Caenorhabditis elegans rml-4 – dTDP-D-glucose 4,6-dehydratase

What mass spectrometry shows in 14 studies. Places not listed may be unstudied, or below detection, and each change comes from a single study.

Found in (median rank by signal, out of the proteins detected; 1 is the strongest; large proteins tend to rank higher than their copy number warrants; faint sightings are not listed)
- whole animal: #1200 of 5000 (3 studies, 940 to 1300)
- L4 larva: #810 of 1700 (1 study)
- embryo: #920 of 1900 (1 study)
- young adult: #710 of 1100 (1 study)
- whole body: #1300 of 3100 (2 studies, 630 to 1900)
- whole organism: #1600 of 4300 (4 studies, 1400 to 2100)

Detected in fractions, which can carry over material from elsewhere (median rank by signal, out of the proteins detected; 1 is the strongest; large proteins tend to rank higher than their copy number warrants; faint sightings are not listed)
- whole animal, insoluble fraction: #1000 of 3900 (1 study)

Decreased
- adult day 10 vs adult day 5 — single whole adult Caenorhabditis elegans worms — 1.7x (n=10)
- 200 µg/mL silica nanoparticles vs water mock control — whole 4-day-old adult Caenorhabditis elegans EG1285 unc-47p::GFP GABAergic reporter worms — 1.8x (n=6)